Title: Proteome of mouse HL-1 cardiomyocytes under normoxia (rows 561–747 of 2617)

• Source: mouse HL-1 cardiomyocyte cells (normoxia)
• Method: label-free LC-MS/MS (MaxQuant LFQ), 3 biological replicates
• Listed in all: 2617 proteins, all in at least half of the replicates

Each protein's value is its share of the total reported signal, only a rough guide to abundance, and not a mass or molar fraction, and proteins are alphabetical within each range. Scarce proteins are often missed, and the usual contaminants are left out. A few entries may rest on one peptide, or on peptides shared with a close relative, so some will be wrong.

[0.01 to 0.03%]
gene	protein id
Abcf2	Q99LE6
Abracl	Q4KML4
Acadvl	P50544
Acp1	Q9D358
Acta2/Actg2	P62737
Adh5	P28474
Adss2	P46664
Ahsa1	Q8BK64
Akr1a1	Q9JII6
Akr1b8	P45377
Alad	P10518
Aldh3a1	P47739
Anp32a/Anp32c	O35381
Anp32b	Q9EST5
Anp32e	P97822
Anxa7	Q07076
Ap2b1	Q9DBG3
Asns	Q61024
Atox1	O08997
Atp2a2/Atp2a1/Atp2a3	O55143
Atp2b1/Atp2b2	G5E829
Atp5pb	Q9CQQ7
Atp6v1a	P50516
Atp6v1b2/Atp6v1b1	P62814
Atxn2l	Q3TGG2
Bsg	P18572
Bst2	Q8R2Q8
Btf3	Q64152
Cbx5	Q61686
Cdc37	Q61081
Cfl2	P45591
Chchd3	Q9CRB9
Chmp4b	Q9D8B3
Ckb	Q04447
Cnbp	P53996
Copb2	O55029
Csrp2	P97314
Ctnna1/Ctnna2	P26231
Ctps1	P70698
Dazap1	Q9JII5
Dhrs1	Q99L04
Dhx15/Dhx8	O35286
Dlat	Q8BMF4
Dld	O08749
Dlst	Q9D2G2
Dnaja1	P63037
Dnajc7	Q9QYI3
Dock7/Dock6	Q8R1A4
Ehmt2	Q9Z148
Eif1/Eif1b	P48024
Eif1ax	Q8BMJ3
Eif3c	Q8R1B4
Eif3h	Q91WK2
Eif3l	Q8QZY1
Eif4e	P63073
Eif5	P59325
Epb41l3	A7YY80
Eral1	Q9CZU4
Etf1	Q8BWY3
Etfa	Q99LC5
Ewsr1	Q61545
Fh	P97807
Fkbp10	Q61576
Fkbp3	Q62446
Ganab	Q8BHN3
Gart	Q64737
Gnas/Gnal	P63094
Gnb1/Gnb3	P62874
Grn	P28798
Gstm1/Gstm3	P10649
Hcfc1	Q61191
Hk2/Hk3	O08528
Hmga2	P52927
Hnrnph2	P70333
Hnrnpul1	Q8VDM6
Hprt1	P00493
Iars1	Q8BU30
Ifit3	Q64345
Ilf3/Strbp	Q9Z1X4
Ilk	O55222
Irgm1	Q60766
Klc2	O88448
Kpna2	P52293
Lamp1	P11438
Letm1	Q9Z2I0
Lima1	Q9ERG0
Lrpprc	Q6PB66
Lrrfip1	Q3UZ39
Lta4h	P24527
Lypla2	Q9WTL7
Manf	Q9CXI5
Map2k1	P31938
Map3k19	E9Q3S4
Mapre1	Q61166
Mars1	Q68FL6
Mcm5	P49718
Mtpn	P62774
Myef2	Q8C854
Myl12a	Q6ZWQ9
Nasp	Q99MD9
Ndufb10	Q9DCS9
Ndufs1	Q91VD9
Ndufv3	Q3U422
Nedd4	P46935
Npepps	Q11011
Nptn	P97300
Nsfl1c	Q9CZ44
Numa1	E9Q7G0
Osbpl3	Q9DBS9
Otub1	Q7TQI3
Oxct1	Q9D0K2
Pak2	Q8CIN4
Parp1	P11103
Pdap1	Q3UHX2
Pdha1	P35486
Pdhb	Q9D051
Pdlim7	Q3TJD7
Plin3	Q9DBG5
Ppid	Q9CR16
Prmt1/Prmt8	Q9JIF0
Prpf40a	Q9R1C7
Prpf8	Q99PV0
Prrc2c	Q3TLH4
Psip1/Hdgfl3	Q99JF8
Psma3	O70435
Psmb4	P99026
Psmb7	P70195
Psmd3	P14685
Psmd6	Q99JI4
Psmd7	P26516
Psme1	P97371
Ptgr1	Q91YR9
Puf60	Q3UEB3
Pycr2/Pycr1	Q922Q4
Qars1	Q8BML9
Rab1a	P62821
Rab6a/Rab6b	P35279
Raly	Q64012
Ranbp2	Q9ERU9
Rap1b	Q99JI6
Rcc1	Q8VE37
Rfc2	Q9WUK4
Rigi	Q6Q899
Rpl24	Q8BP67
Rpl29	P47915
Rps23	P62267
Samhd1	Q60710
Sarnp	Q9D1J3
Scp2	P32020
Sf3b3	Q921M3
Sgta	Q8BJU0
Sh3glb1	Q9JK48
Sh3kbp1	Q8R550
Slc25a10	Q9QZD8
Smc2	Q8CG48
Smc3	Q9CW03
Smc4	Q8CG47
Snrpd2	P62317
Snx2	Q9CWK8
Sri	Q6P069
Srsf5	O35326
Ssb	P32067
Sugt1	Q9CX34
Tapbp	Q9R233
Tcea1/Tcea2	P10711
Thrap3	Q569Z6
Tmed7	E9Q7G1
Tns1	E9Q0S6
Tpd52l2	Q9CYZ2
Tpm1	E9Q456
Tpp2	Q64514
Tra2b	P62996
Trim3	Q9R1R2
Ttll12	Q3UDE2
Tubb3	Q9ERD7
Twf1	Q91YR1
U2af2	P26369
Ube2i	P63280
Ube2k	P61087
Umps	P13439
Uqcrfs1	Q9CR68
Utrn	E9Q6R7
Vcf1	A2A6P4
Vdac3	Q60931
Vps35	Q9EQH3
Yars1	Q91WQ3
Ylpm1	Q9R0I7